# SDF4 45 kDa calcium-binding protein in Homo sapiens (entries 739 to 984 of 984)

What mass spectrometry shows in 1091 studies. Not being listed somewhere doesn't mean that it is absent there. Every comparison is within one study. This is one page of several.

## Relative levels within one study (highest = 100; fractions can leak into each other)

- fractions of MDA-MB-231 cells: motile vesicles 100, blebbisomes 48, large extracellular vesicles 30, small extracellular vesicles 28

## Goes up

- 6 Gy irradiation (48 h) vs untreated, in PBRM1 knockout cells, in human 1BR3-hTERT immortalized fibroblasts: 1.8x (n=2)
- 22Rv1 prostate cancer cells vs benign RWPE-1 cells, both in MEM, in human 22Rv1 prostate cancer cells vs human RWPE-1 benign prostate epithelial cells: 2.1x (n=3)
- PTGES3 CRISPRi knockdown vs control sgRNA, in human 22Rv1 prostate cancer cells expressing CRISPRi: 1.5x (n=3)
- doxycycline-induced EWSR1-FLI1 knockdown vs untreated, in human A673 Ewing sarcoma cells with doxycycline-inducible EWSR1-FLI1 shRNA: 2.4x (n=3)
- term vs second trimester gestation, in extracellular vesicles isolated from human amniotic fluid: 4.3x (n=6)
- SARS-CoV-2 infection vs mock, in primary human brain astrocytes cultured from healthy cortical tissue: 1.3x (n=3)
- HIV-1 and SARS-CoV-2 co-infection vs mock, in primary human brain astrocytes cultured from healthy cortical tissue: 1.4x (n=3)
- EBV infection (2 days) vs uninfected, in primary B cells isolated from human peripheral blood and cultured: 1.6x (n=3)
- EBV infection (4 days) vs uninfected, in primary B cells isolated from human peripheral blood and cultured: 1.9x (n=3)
- EBV infection (7 days) vs uninfected, in primary B cells isolated from human peripheral blood and cultured: 2.1x (n=3)
- EBV infection (14 days) vs uninfected, in primary B cells isolated from human peripheral blood and cultured: 2.7x (n=3)
- EBV infection (28 days) vs uninfected, in primary B cells isolated from human peripheral blood and cultured: 2.6x (n=3)
- BT-549 triple-negative breast cancer cells vs non-tumorigenic MCF-10A cells, in human BT-549 breast cancer cells vs human MCF-10A breast epithelial cells: 64x (n=9)
- P2 + P5 peptides vs untreated, in secreted proteins in serum-free culture supernatant of primary human dermal fibroblasts: quantified only in P2+P5 peptides (n=3)
- TXNIP knockout vs non-targeting control, in serum-free conditioned medium (secretome) of human DLD1 colorectal cancer cells: 1.4x (n=3)
- Barrett's esophagus vs normal esophagus, in esophageal biopsies from humans: 2.4x (n=5)
- neoplastic parenchyma vs histologically healthy acinar parenchyma, in microdissected parenchymal regions of pancreas from pancreatic ductal adenocarcinoma patients: 1.9x (n=9)
- differentiated glioma cells vs glioma stem-like cells, in conditioned medium of patient-derived human glioblastoma cell lines MGG4, MGG6 and MGG8: 8.1x (n=3)
- YRDC knockdown vs control knockdown, both in high threonine medium, in human GSC456 glioblastoma stem cells: 1.3x (n=4)
- MG132 vs untreated, in wild type, in cytosolic fraction of human HEK293 cells: 1.7x (n=3)
- MG132 vs untreated, in Tim8b knockout, in cytosolic fraction of human HEK293 cells: 1.7x (n=3)
- ATPAF1, ATPAF2 and FMC1 triple knockout vs wild type, in mitoplasts from human HEK293 cells: 2.9x (n=2)
- MARCHF6 knockout vs non-targeting control, in human HEK293T cells: 1.3x (n=3)
- day 20 of HC3X differentiation vs day 0 undifferentiated, in human induced pluripotent stem cells undergoing hepatogenic differentiation: 1.5x (n=4)
- vaccinia virus infection (18 h) vs mock, in human HFFF-TERT fibroblasts, cell-surface glycoprotein enrichment: 1.7x (n=2)
- miR-940 overexpression vs control pre-miR transfection, in human HT-1080 fibrosarcoma cells: 2.1x (n=4)
- JC polyomavirus infection (day 14) vs mock infection, in small extracellular vesicles from the supernatant of human iPSC-derived astrocytes: 2x (n=4)
- JC polyomavirus infection (day 21) vs mock infection, in small extracellular vesicles from the supernatant of human iPSC-derived astrocytes: 3.4x (n=4)
- JC polyomavirus infection (day 28) vs mock infection, in small extracellular vesicles from the supernatant of human iPSC-derived astrocytes: 3.5x (n=4)
- day 10 of neuronal differentiation vs undifferentiated iPSCs, in human KOLF2.1J iPSCs differentiated into neurons in culture: 3.1x (n=5)
- day 14 of neuronal differentiation vs undifferentiated iPSCs, in human KOLF2.1J iPSCs differentiated into neurons in culture: 8.3x (n=5)
- day 21 of neuronal differentiation vs undifferentiated iPSCs, in human KOLF2.1J iPSCs differentiated into neurons in culture: 19x (n=5)
- day 28 of neuronal differentiation vs undifferentiated iPSCs, in human KOLF2.1J iPSCs differentiated into neurons in culture: 15x (n=5)
- day 7 of differentiation vs day 0 iPSCs, in human Ff-I01 iPSCs differentiated into hepatocyte-like cells in 2D culture: 1.7x (n=3)
- day 9 of differentiation vs day 0 iPSCs, in human Ff-I01 iPSCs differentiated into hepatocyte-like cells in 2D culture: 1.4x (n=3)
- day 11 of differentiation vs day 0 iPSCs, in human Ff-I01 iPSCs differentiated into hepatocyte-like cells in 2D culture: 1.7x (n=3)
- day 13 of differentiation vs day 0 iPSCs, in human Ff-I01 iPSCs differentiated into hepatocyte-like cells in 2D culture: 2.6x (n=3); this study has 2 more such comparisons
- pitavastatin (24 h) vs DMSO, in BRAF-inhibitor resistant cells, in human K029A melanoma cells: 1.5x (n=3)
- TGF-β1 (24 h) vs untreated, in culture medium of human kidney PDGFRβ+ mesenchymal cells: 1.8x (n=3)
- TGF-β1 (72 h) vs untreated, in culture medium of human kidney PDGFRβ+ mesenchymal cells: 1.4x (n=3)
- LNCaP prostate cancer cells vs benign RWPE-1 cells, both in MEM, in human LNCaP prostate cancer cells vs human RWPE-1 benign prostate epithelial cells: 4.1x (n=3)
- lung tumor vs normal tumor-adjacent tissue, in lung tissue of non-small cell lung cancer patients: 1.8x (n=25)
- CL1-5 cell line vs CL1-0 cell line, in membrane proteins from human lung adenocarcinoma cell lines: 1.9x (n=3)
- TGF-β1 (10 days) vs untreated, in human MCF10A cells: 1.6x (n=2)
- palbociclib (7 days) vs DMSO, in serum-containing medium, in human MDA-MB-231 breast cancer cells: 1.5x (n=2)
- palbociclib (7 days) vs DMSO, serum-free medium for the last 24 h, in human MDA-MB-231 breast cancer cells: 1.7x (n=3)
- MDA-MB-231 triple-negative breast cancer cells vs non-tumorigenic MCF-10A cells, in human MDA-MB-231 breast cancer cells vs human MCF-10A breast epithelial cells: 12x (n=9)
- doxycycline-induced EWSR1-FLI1 knockdown vs untreated, in human MHH-ES-1 Ewing sarcoma cells with doxycycline-inducible EWSR1-FLI1 shRNA: 1.9x (n=3)
- E14 (1 µM, 18 h) vs DMSO, in human MM.1S multiple myeloma cells: 1.8x (n=4)
- IGF1 supplementation vs none, day 7 of differentiation, in primary human myotubes differentiated in culture from skeletal muscle myoblasts in serum-free medium: 1.8x (n=4)
- IGF1 supplementation vs none, day 8 of differentiation, in primary human myotubes differentiated in culture from skeletal muscle myoblasts in serum-free medium: 2.3x (n=4)
- IGF1 supplementation vs none, day 10 of differentiation, in primary human myotubes differentiated in culture from skeletal muscle myoblasts in serum-free medium: 1.8x (n=4)
- SETDB1 knockdown vs control siRNA, both with TGFb1, in conditioned medium of immortalized Duchenne muscular dystrophy human myotubes: 1.8x (n=3)
- TGFb1 (20 ng/ml, 5 h) vs untreated, both with SETDB1 knockdown, in conditioned medium of immortalized Duchenne muscular dystrophy human myotubes: 2x (n=3)
- HPV8-E7 wild type vs empty vector, in culture supernatant of human N/TERT keratinocytes grown on fibronectin: quantified only in HPV8-E7 wt (n=6)
- PRLX-93936 (500 nM, 10 h) vs DMSO, in human PANC-1 pancreatic cancer cells: 1.5x (n=3)
- 5 uM brequinar (24 h) vs DMSO, in human PaTu-8988T pancreatic cancer cells: 1.4x (n=3)
- PC3 prostate cancer cells vs benign RWPE-1 cells, both in MEM, in human PC3 prostate cancer cells vs human RWPE-1 benign prostate epithelial cells: 5.2x (n=3)
- IL-1β priming vs unprimed, in conditioned medium of placenta-derived mesenchymal stromal cells from human donors: 1.8x (n=3)
- STAU1 knockdown vs control, in human RD embryonal rhabdomyosarcoma cells: 1.6x (n=3)
- 48 h after enzymatic dissociation vs undissociated monolayer, in human induced pluripotent stem cell-derived retinal pigment epithelium monolayers: 2.1x (n=3)
- palbociclib alone (enlarged) vs palbociclib plus Torin1 for 6 days, in human RPE1 cells arrested in G1 with palbociclib: 1.5x (n=3)
- retinoic acid in 10% FBS for 6 days vs undifferentiated, in human SH-SY5Y neuroblastoma cells: 1.7x (n=3)
- FB23-2 (8 µM, 24 h) vs DMSO, in patient-derived SU-DIPGXIII diffuse midline glioma cells: 2.2x (n=3)
- 2% DMSO vs N2B27 medium without DMSO, in human naive pluripotent stem cells differentiated in 2D culture toward trophectoderm: 1.9x
- RAD23B siRNA vs non-targeting control siRNA, in etoposide-induced senescent cells, in human WI-38 fibroblasts made senescent by etoposide treatment: 1.4x (n=4)

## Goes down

- thalidomide-degrader-resistant vs parental, in human A1847 ovarian cancer cells: 1.5x (n=4)
- A922500 (DGAT1 inhibitor, 72 h) vs untreated, in human A375 melanoma cells: 1.8x (n=3)
- CR-1-31-B (10 nM, 36 h) vs DMSO, in BRAF-inhibitor-resistant human A375R melanoma cells selected with PLX4032: quantified only in A375R DMSO (n=4)
- actinomycin D + nutlin-3a vs untreated, in human A549 lung carcinoma cells (lysate): 2.6x (n=3)
- influenza A virus infection (18 h) vs mock, in human A549 cells: 1.5x (n=3)
- LPS (24 h) vs untreated, in differentiated polarized monolayers of human ARPE-19 cells: 2.3x (n=3)
- DZNep vs vehicle, SARS-CoV-2 infected, in primary normal human bronchial epithelial cells (NHBE) grown in culture: 1.5x (n=6)
- SARS-CoV-2 infection (24 h) vs mock, in human Calu-3 cells: 1.5x (n=3)
- STBD1 siRNA knockdown vs control siRNA, in human clear cell renal cell carcinoma (ccRCC) cell line cells: 2x (n=3)
- day 25 vs day 0 of differentiation, in human cerebral organoids derived from stem cells: 1.5x (n=4)
- day 43 vs day 0 of differentiation, in human cerebral organoids derived from stem cells: 1.5x (n=4)
- day 70 vs day 0 of differentiation, in human cerebral organoids derived from stem cells: 1.9x (n=4)
- day 120 vs day 0 of differentiation, in human cerebral organoids derived from stem cells: 2x (n=4)
- subarachnoid hemorrhage vs control, in cerebrospinal fluid from human patients: 1.7x (n=4)
- cortical organoids (IDMA medium) vs undifferentiated iPSCs, in 10-week cortical organoids differentiated from human induced pluripotent stem cells vs human induced pluripotent stem cells (UCLiOO017-A-1 line): 29x (n=3)
- leader vs follower subpopulation, in conditioned medium of human H1299 leader subpopulation cells vs conditioned medium of human H1299 follower subpopulation cells: 2.9x (n=4)
- 14 days of differentiation (PBS) vs undifferentiated, in human neural stem cells differentiated in culture for 14 days vs human neural stem cells in culture: 1.8x (n=3)
- 20 µM berberine vs DMSO control, in human DLD-1 colon cancer cells: 2.3x (n=3, technical repeats)
- 40 µM berberine vs DMSO control, in human DLD-1 colon cancer cells: 2.9x (n=3, technical repeats)
- polychromatophilic stage vs late basophilic stage, in FACS-sorted erythroid cells from in vitro differentiation of human CD34+ hematopoietic stem and progenitor cells: 1.8x (n=4)
- HSV-1 infection 36 h vs 0 h, in human gingival fibroblasts cultured in vitro: 1.6x (n=3)
- HSV-1 infection 72 h vs 0 h, in human gingival fibroblasts cultured in vitro: 1.5x (n=3)
- V8 protease (24 h) vs vehicle control, in culture medium of human HaCaT keratinocytes: 5.8x (n=5)
- BI03058451 (1 µM, 24 h) vs DMSO, in human HEK293 cells: 1.5x (n=3)
- cycloheximide (100 µg/ml, 24 h) vs DMSO, in human HEK293 cells: 1.5x (n=3)
- CC-885 (1 µM, 24 h) vs DMSO, in human HEK293 cells: 1.4x (n=3)
- hypoxia (1% O2, 1 week) vs normoxia (21% O2), in human HEK293 wild-type cells: 1.9x (n=3)
- doxycycline-induced SPG7 E409Q vs uninduced (DMSO), in human HEK cells with inducible His-tagged SPG7: 1.6x (n=5)
- MLN4924 vs DMSO in complete medium, in human HEK293T cells: 1.5x (n=4)
- MG132 vs DMSO in cysteine-free medium, in human HEK293T cells: 1.7x (n=4)
- MLN4924 vs DMSO in cysteine-free medium, in human HEK293T cells: 1.8x (n=4)
- 5 µM tebufenpyrad vs DMSO control, 24 h, in differentiated human HepaRG liver cells: 2.6x (n=3)
- 10 µM tebufenpyrad vs DMSO control, 24 h, in differentiated human HepaRG liver cells: 2.6x (n=3)
- 10 µM tebufenpyrad vs DMSO, 24 h, in differentiated human HepaRG liver cells: 2.5x (n=3)
- 10 µM tebufenpyrad (24 h) vs DMSO solvent control, in culture medium of differentiated human HepaRG cells: 2.8x (n=3)
- low-dose deoxynivalenol vs DMSO vehicle, in differentiated human HepaRG hepatocyte-like cells: 1.7x (n=4)
- HNF4A DNA-binding domain deletion vs wild type, at day 16, in immature hepatocytes (day 16 of differentiation) derived from human embryonic stem cells: 2.3x (n=4)
- diclofenac vs DMSO vehicle, in human HepG2 hepatoma cells: 1.5x (n=3)
- vaccinia virus 12 h vs 18 h mock, in human HFFF-TERT fibroblasts: 1.4x (n=3)
- vaccinia virus 18 h vs 18 h mock, in human HFFF-TERT fibroblasts: 1.7x (n=3)
- MVA infection (4 h) vs mock-infected, in human HFFF-TERT telomerase-immortalised foreskin fibroblasts: 1.4x (n=2)
- MVA infection (8 h) vs mock-infected, in human HFFF-TERT telomerase-immortalised foreskin fibroblasts: 1.7x (n=2)
- MVA infection (12 h) vs mock-infected, in human HFFF-TERT telomerase-immortalised foreskin fibroblasts: 2x (n=2)
- MVA infection (18 h) vs mock-infected, in human HFFF-TERT telomerase-immortalised foreskin fibroblasts: 1.7x (n=2)
- MVA infection with cytosine arabinoside (18 h) vs mock-infected, in human HFFF-TERT telomerase-immortalised foreskin fibroblasts: 1.7x (n=2)
- 5 uM alpha-amanitin (24 h) vs DMSO control, in secretome (conditioned medium) of human Huh-7 cells: 2.1x (n=2)
- 10 mM FAC vs untreated, in human Huh7 hepatoma cells: 1.6x (n=4)
- Zika virus infection vs mock, in empty-vector control cells, in human Huh7.5 hepatoma cells transduced with lentivirus: 3.3x (n=4)
- dengue virus 2 infection vs mock, in empty-vector control cells, in human Huh7.5 hepatoma cells transduced with lentivirus: 2.7x (n=5)
- hydrogen peroxide (2 h, lysed 24 h later) vs untreated, in proliferative early-passage human IMR90 lung fibroblasts: 1.5x (n=3)
- Ngn2-induced neurons (18 days) vs hiPSCs, in human hiPSC-derived Ngn2-induced neurons vs human hiPSCs: 4x (n=2)
- day 4 vs day 0 of neuronal differentiation, in H9 human embryonic stem cells differentiating into induced neurons by NGN2 induction: 1.5x (n=2)
- day 6 vs day 0 of neuronal differentiation, in H9 human embryonic stem cells differentiating into induced neurons by NGN2 induction: 1.7x (n=2)
- day 8 vs day 0 of neuronal differentiation, in H9 human embryonic stem cells differentiating into induced neurons by NGN2 induction: 1.5x (n=2)
- day 10 vs day 0 of neuronal differentiation, in H9 human embryonic stem cells differentiating into induced neurons by NGN2 induction: 1.4x (n=2)
- day 12 vs day 0 of neuronal differentiation, in H9 human embryonic stem cells differentiating into induced neurons by NGN2 induction: 1.8x (n=2)
- day 14 of neuronal induction vs undifferentiated iPSCs, in human iPSC-derived cells carrying doxycycline-inducible NGN2, cultured feeder-free: 1.6x (n=3)
- iPSC 201B7 vs parental dermal fibroblasts, in human induced pluripotent stem cells 201B7 vs human dermal fibroblasts HDF1388 in culture: 3.1x (n=3)
- IFNγ plus LPS (48 h) vs untreated, in macrophages differentiated from human induced pluripotent stem cells: quantified only in M0 untreated (n=3)
- IFNγ plus LPS vs IL-4 (48 h), in macrophages differentiated from human induced pluripotent stem cells: quantified only in M2 IL-4 (n=3)
- 10 nM obatoclax (24 h) vs DMSO, in P525L mutant FUS-eGFP neurons, in iPSC-derived neurons expressing FUS-eGFP: 1.8x
- chronic BRAF-inhibitor resistant vs parental, both DMSO-treated, in human K029A melanoma cells: 4x (n=3)
- CDS2 knockout vs control sgRNA, in human K562 leukemia cells: 1.6x (n=4)
- imatinib-resistant ImR vs parental K562, both drug-free, in human K562 chronic myeloid leukemia cells and their imatinib-resistant derivative ImR: 1.5x (n=4)
- hypoxia (1% O2, 48 h) vs normoxia at day 20, in iPSC-derived kidney organoids at day 20 of differentiation: 1.6x (n=4)
- differentiation day 1 (24 h) vs proliferating myoblasts (day -1), in immortalized human KM155C25 skeletal muscle satellite cells: 1.4x (n=3)
- compound T (48 h) vs DMSO, in human LNCaP cells: 2.3x (n=3)
- day 15 of differentiation vs day 0, wild type, in human LUHMES cells differentiated towards neurons in culture: 2x (n=3)
- TR-57 (150 nM, 48 h) vs DMSO vehicle, in human MDA-MB-231 triple-negative breast cancer cells: 2x (n=11)
- radioresistant vs parental (radiosensitive), in human MDA-MB-231 triple-negative breast cancer cells: 1.7x (n=3)
- M1 polarization (LPS + IFN-gamma) vs M2 polarization (IL-4 + IL-13), in in vitro polarized macrophages derived from blood monocytes of healthy donors: 9.1x (n=3)
- IFN-γ (48 h) vs no IFN-γ, both with negative control siRNA, in human NCI-H1944 lung adenocarcinoma cells: 1.4x (n=3)
- IFN-γ (48 h) vs no IFN-γ, both with PTP4A1 siRNA, in human NCI-H1944 lung adenocarcinoma cells: 1.4x (n=3)
- TGF-beta (24 h) vs unstimulated, in human NCI-H1975 lung carcinoma cells: 1.6x (n=3)
- compound T (48 h) vs DMSO, in human NCI-H660 cells: 1.6x (n=3)
- doxycycline-induced CDS2 knockout vs DMSO vehicle, in human OMM2.5 uveal melanoma cells expressing Cas9 with a doxycycline-inducible CDS2 sgRNA: 1.3x (n=3)
- MEK inhibitor (72 h) vs DMSO, in human high-grade serous ovarian cancer cells: 1.5x (n=3)
- 5 uM brequinar (7 days) vs DMSO, in human PaTu-8902 pancreatic cancer cells: 1.9x (n=3)
- compound T (48 h) vs DMSO, in human PC3 cells: 3.9x (n=3)
- interleukin-6 plus diclofenac vs interleukin-6 alone (6 h), in primary human hepatocytes in culture: 1.7x (n=3)
- ZNF217 knockout vs wild type, in human RC-K8 lymphoma cell clones: 1.6x (n=4)
- day 8 vs day 0 of neuronal induction, 2D culture, in human ReNcell neural stem cells differentiated into neurons: 1.4x (n=2)
- day 18 vs day 0 of neuronal induction, 2D culture, in human ReNcell neural stem cells differentiated into neurons: 1.3x (n=2)
- day 3 vs day 0 of neuronal induction, 3D culture, in human ReNcell neural stem cells differentiated into neurons: 1.7x (n=2)
- day 8 vs day 0 of neuronal induction, 3D culture, in human ReNcell neural stem cells differentiated into neurons: 1.9x (n=2)
- day 18 vs day 0 of neuronal induction, 3D culture, in human ReNcell neural stem cells differentiated into neurons: 2.1x (n=2)
- KSFM vs MEM culture medium in RWPE-1 cells, in human RWPE-1 benign prostate epithelial cells: 1.6x (n=3)
- CTCF degradation by IAA (48 h) vs untreated, in human SEM B-cell acute lymphoblastic leukemia cells carrying an auxin-inducible degron on CTCF: 1.4x (n=3)
- 10 µM TBBPA vs DMSO (4 days), in in vitro differentiated human SGBS adipocytes: 3.3x (n=4)
- 10 µM TCBPA vs DMSO (4 days), in in vitro differentiated human SGBS adipocytes: 3.2x (n=4)
- 10 µM TBBPA vs DMSO (8 days), in in vitro differentiated human SGBS adipocytes: 3.7x (n=4)
- 10 µM TCBPA vs DMSO (8 days), in in vitro differentiated human SGBS adipocytes: 2.9x (n=4)
- differentiated vs undifferentiated, wild type, in human SH-SY5Y neuroblastoma cells: 1.9x (n=3)
- 2 days after wounding vs 1 day after wounding, in full-thickness skin biopsies from leg wounds of healthy older adults: 2.3x (n=14)
- 7 days after wounding vs 1 day after wounding, in full-thickness skin biopsies from leg wounds of healthy older adults: 1.7x (n=14)
- MZ1-resistant vs parental, in human SUM159 breast cancer cells: 1.5x (n=4)
- day 60 vs day 40, in intact dorsal forebrain-enriched telencephalic organoids grown from human H9 embryonic stem cells: 1.3x (n=3)
- 20 nm ammonium gold nanoparticles (15 µg/mL, 24 h) vs untreated, in undifferentiated human THP-1 monocytic cells: 4.8x (n=3)
- TNF plus cycloheximide (4 h) vs before treatment, in culture supernatant of human THP-1 cells: 2.7x (n=4)
- TNF plus cycloheximide (24 h) vs before treatment, in culture supernatant of human THP-1 cells: 6.7x (n=4)
- MVA infection (12 h) vs mock-infected (12 h), in PMA-differentiated human THP-1 macrophages: 1.5x (n=2)
- MVA infection with cytosine arabinoside (12 h) vs mock-infected (12 h), in PMA-differentiated human THP-1 macrophages: 1.5x (n=2)
- LPS + IFNγ (48 h) vs PBS control, in PMA-differentiated human THP-1 macrophages: 5.6x (n=4)
- OPE mixture 1:20,000 vs vehicle, in human THP-1 macrophages: 2.6x (n=3)
- TNF plus Smac mimetic plus IDN-6556 (7 h) vs untreated, in culture supernatant of human U937 cells: 5.6x (n=4)
- IDN-6556 added to TNF plus Smac mimetic (7 h), in culture supernatant of human U937 cells: 3.8x (n=4)
- DON vs untreated, in human U937 promonocytic cells: 1.7x (n=3)
- DON plus prostratin vs untreated, in human U937 promonocytic cells: 1.5x (n=3)
- 1 mM glyoxal (48 h) vs untreated, in primary human umbilical vein endothelial cells (HUVEC) cultured in vitro: 1.5x (n=4)
- CKD stage 3 vs healthy controls, in urine of adult people: 4.1x (n=6)
- reconditioning with whole blood vs decellularized, in tissue-engineered human veins: 2x (n=15)

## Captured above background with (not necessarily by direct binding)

- HA-EDEM2 pull-down vs empty vector pull-down, in anti-HA pull-downs from human A375 melanoma cells: 4.4x (n=3)
- 3xFLAG-AMBRA1 pull-down vs 3xFLAG alone, in anti-FLAG pull-downs from human BT-12 atypical teratoid rhabdoid tumor cells: 4.1x (n=5)
- 3xFLAG-AMBRA1 pull-down vs 3xFLAG alone, in anti-FLAG pull-downs from human CHLA-06 atypical teratoid rhabdoid tumor cells: 3x (n=5)
- HA lysosome IP vs FLAG control IP, both DMSO-treated, in lysosome immunoprecipitates (LysoIP, HA-tagged) from patient-derived glioblastoma stem-like cells vs FLAG-tag control immunoprecipitates from patient-derived glioblastoma stem-like cells: 10x (n=4)
- HA lysosome IP vs FLAG control IP, both mepazine-treated, in lysosome immunoprecipitates (LysoIP, HA-tagged) from patient-derived glioblastoma stem-like cells vs FLAG-tag control immunoprecipitates from patient-derived glioblastoma stem-like cells: 16x (n=4)
- wild-type envelope pull-down vs control pull-down, in anti-FLAG pull-downs from human HaCaT keratinocytes expressing FLAG-tagged dengue virus envelope protein: 3.5x (n=3)
- wild-type Sec61b pull-down vs control pull-down, in Sec61b pull-downs from human HEK293 cells: 4.3x (n=2)
- FLAG-ACAD11 pull-down vs empty vector control pull-down, in anti-FLAG pull-downs from human HEK293 cells: 4.5x (n=5)
- wild-type iRhom2-3xHA pull-down vs GFP control, in anti-HA immunoprecipitates from human HEK293 cells stably expressing GFP or HA-tagged mouse iRhom2: 6.6x (n=3)
- FLAG-POLR3B wild type pull-down vs empty FLAG vector, both with riluzole, in anti-FLAG pull-downs from human HEK293 cells transfected with FLAG-tagged constructs: quantified only in WT riluzole (n=3)
- FLAG-POLR3B R103H pull-down vs empty FLAG vector, both with riluzole, in anti-FLAG pull-downs from human HEK293 cells transfected with FLAG-tagged constructs: quantified only in R103H riluzole (n=3)
- FAME immunoprecipitation vs negative control immunoprecipitation, in immunoprecipitates from human HEK293 cells expressing mouse FAME: 2.7x (n=6)
- GFP-NRBP1 pull-down vs wild-type cells (no GFP), untreated, in anti-GFP pull-downs from human HEK293 cells: 2x (n=5, technical repeats)
- GFP-TRIB2 pull-down vs GFP alone, in anti-GFP pull-downs from human HEK293T cells transiently expressing GFP-fusion proteins: quantified only in TRIB2 (n=3)
- TMEM192-3xHA vs TMEM192-2xFLAG IP, in parental cells, in lysosome immunoprecipitations from human 293T cells expressing tagged TMEM192: 8.7x (n=4)
- TMEM192-3xHA vs TMEM192-2xFLAG IP, in TECPR2 mutant cells, in lysosome immunoprecipitations from human 293T cells expressing tagged TMEM192: 5.5x (n=4)
- biotinylated glycoproteins vs non-biotinylated background, TECPR2 mutant cells, in culture medium of human 293T cells: quantified only in MUT secretome (n=4)
- GPER1-APEX2 proximity labelling vs APEX2-NES control, in streptavidin pull-downs of biotinylated proteins from human HEK293T cells transiently expressing APEX2 fusion proteins: 39x (n=3)
- GPER1-APEX2 with estradiol vs APEX2-NES control, in streptavidin pull-downs of biotinylated proteins from human HEK293T cells transiently expressing APEX2 fusion proteins: 35x (n=3)
- ATG7(2) pull-down vs empty vector pull-down, in anti-FLAG pull-downs from human Huh7 cells: 2.5x (n=3)
- ATG7(2) pull-down vs uninduced control pull-down, in anti-FLAG pull-downs from human Huh7 cells: 3.4x (n=3)
- anti-DCAF1 pull-down vs IgG pull-down, VPR08 (300)-treated cells, in immunoprecipitates from human JJN3 myeloma cells: quantified only in DCAF1 VPR08 300 (n=3)
- StcE E447D pull-down vs unenriched lysate, in StcE E447D mucin pull-downs from human K562 leukemia cell lysate vs human K562 leukemia cell lysate: 11x (n=3)
- D-DAM21 pull-down vs L-DAM21 pull-down, in streptavidin pull-downs with biotinylated monobodies from human K562 cell lysate: 7.7x (n=3)
- HSP27 immunoprecipitation vs beads-only control, in anti-HSP27 immunoprecipitations from human LNCaP prostate cancer cells: 2.5x (n=3)
- HA-PEAK3 pull-down vs empty vector pull-down, no EGF, in anti-HA pull-downs from human MCF-10A cells: quantified only in PEAK3 no EGF (n=3)
- StcE E447D pull-down vs unenriched lysate, in StcE E447D mucin pull-downs from human OVCAR-3 ovarian cancer cell lysate vs human OVCAR-3 ovarian cancer cell lysate: 12x (n=3)
- HSP27 immunoprecipitation vs beads-only control, in anti-HSP27 immunoprecipitations from human PC-3 prostate cancer cells: 3.4x (n=3)
- anti-ZNF768 antibody pull-down vs anti-Pes1 control antibody pull-down, in anti-immunoprecipitates from human Raji cells: 12x (n=3)
- HILPDA-TurboID pull-down vs NES-TurboID pull-down, in streptavidin pull-downs from human RCC4 clear cell renal carcinoma cells expressing TurboID fusions: quantified only in HILPDA bait (n=2)
- HA-FLAG-CCNF pull-down vs HA-FLAG-TBC1D7 pull-down, in anti-HA pull-downs from human SH-SY5Y cells stably expressing HA-FLAG-tagged proteins: 28x (n=3)
- StcE E447D pull-down vs unenriched lysate, in StcE E447D mucin pull-downs from human SK-BR-3 breast cancer cell lysate vs human SK-BR-3 breast cancer cell lysate: 24x (n=3)
- Flag-Tet2CD pull-down vs empty vector pull-down, in anti-FLAG pull-downs from human SW620 colon cancer cells: 2.2x (n=3, technical repeats)
- GFP-FAM134B pull-down vs GFP alone, in anti-GFP pull-downs from human U2OS cells: quantified only in FAM134B DMSO (n=3)

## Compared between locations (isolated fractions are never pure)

- embryonal carcinoma cells vs foreskin fibroblasts, in Homo sapiens: quantified only in Fibroblasts (n=3)
- late vs early endosomes, infected without amphotericin B, in Homo sapiens A549 cells: 5.6x lower (n=3)
- cancer-associated fibroblasts vs cancer cell lines, in Homo sapiens: 1.9x higher (n=3)
- P1 subpopulation vs unfractionated bulk sEVs, in Homo sapiens cardiac progenitor cells extracellular vesicles: 2.7x lower (n=4)
- P2 subpopulation vs unfractionated bulk sEVs, in Homo sapiens cardiac progenitor cells extracellular vesicles: 2.1x lower (n=4)
- membrane/organelle fraction vs cytosol, resting cells, in Homo sapiens CD4+ T cells: 3x higher (n=3)
- extracellular vesicles vs input CSF, in Homo sapiens cerebrospinal fluid: 5.1x lower (n=2, technical repeats)
- cultured fibroblasts vs cultured keratinocytes, in Homo sapiens: 8.7x higher (n=5)
- embryonic stem cells vs foreskin fibroblasts, in Homo sapiens: 2.1x lower (n=3)
- fibroblasts vs iPSCs, in Homo sapiens: 2.2x higher (n=3)
- foreskin fibroblasts vs H9 embryonic stem cells, in Homo sapiens: 1.6x higher (n=3)
- foreskin fibroblasts vs HS980 embryonic stem cells, in Homo sapiens: 1.9x higher (n=3)
- nuclear vs cytoplasmic fraction, mock-infected, in Homo sapiens foreskin fibroblasts: 2.1x higher (n=3)
- immortalized HCMEC/D3 cells vs primary HBMVEC, in Homo sapiens: 2.2x lower (n=3)
- microsomes vs cell lysate, in human HEK293T cells expressing cleavable epitope-tagged REEP5: 3.3x higher (n=3)
- microsomes vs cell lysate, in human HEK293T cells expressing cleavable epitope-tagged SEC61b: 2.2x higher (n=3)
- HT-29 cells vs iPSCs, in Homo sapiens: 2x higher (n=3)
- Huh-7 Lunet hepatoma cells vs HEK293 cells, in Homo sapiens: 3x higher (n=4)
- neurites vs somata, wild-type ZNF804A, in Homo sapiens iPSC-derived cortical neurons: 1.9x lower (n=5)
- KURAMOCHI vs OVSAHO cells, in Homo sapiens: 1.6x higher (n=6)
- KURAMOCHI vs NIHOVCAR3 cells, in Homo sapiens: 3.1x higher (n=6)
- KURAMOCHI vs CAOV3 cells, in Homo sapiens: 3x higher (n=6)
- MoVes vs small EVs, in extracellular vesicles from human MDA-MB-231 breast cancer cells: 3.7x higher (n=3)
- nucleus vs whole cell input, in human neural stem cells: 3.4x lower (n=4)
- nucleus vs cytosol, in human neural stem cells: 3.1x lower (n=4)
- ductal organoids vs exocrine tissue, in Homo sapiens: 3.2x higher (n=2)
- islets vs exocrine tissue, non-pregnant, in Homo sapiens: 2x higher (n=6)
- RKO cells vs iPSCs, in Homo sapiens: 1.3x higher (n=3)
- SCC-25 cells vs HSC-6 cells, in Homo sapiens: 2.2x higher (n=3)
- extruded nanovesicles vs whole cell lysate, in Homo sapiens trophectoderm stem cells: 2.1x higher (n=5)
- extracellular vesicles vs whole cell lysate, in Homo sapiens trophectoderm stem cells: 4x lower (n=6)

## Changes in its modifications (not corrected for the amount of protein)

- S357 phosphorylation (Q9BRK5): kinase-dead DYRK1A(K188R)-SFB vs wild-type DYRK1A-SFB overexpression, in human RPE-1 retinal pigment epithelial cells: 3x lower (n=4)
- T193 phosphorylation (Q9BRK5): copanlisib plus subasumstat (24 h) vs vehicle control (24 h), in human pancreatic ductal adenocarcinoma cells: 2.3x higher (n=3)
- T193 phosphorylation (Q9BRK5): 2 µM rosiglitazone vs solvent control, in differentiated human SGBS adipocytes at day 12: 5.6x lower (n=4)